Title: Chlamydomonas reinhardtii SAM domain-containing protein (CHLRE_01g004550v5)

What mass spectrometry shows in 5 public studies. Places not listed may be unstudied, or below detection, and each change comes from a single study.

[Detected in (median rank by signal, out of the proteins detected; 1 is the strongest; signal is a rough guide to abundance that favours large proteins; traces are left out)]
cultured cells  no. 3700 of 7100 (3 studies, 3600 to 6900)

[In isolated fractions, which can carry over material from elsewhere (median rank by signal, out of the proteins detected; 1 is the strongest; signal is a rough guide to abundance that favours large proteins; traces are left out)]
cultured cells, cilia  no. 120 of 820 (1 study)

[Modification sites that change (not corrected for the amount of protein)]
S743 phosphorylation (CHLRE_01g004550v5): PetD ΔN vs wild type [Chlamydomonas reinhardtii cells]: 2.5-fold lower (n=4)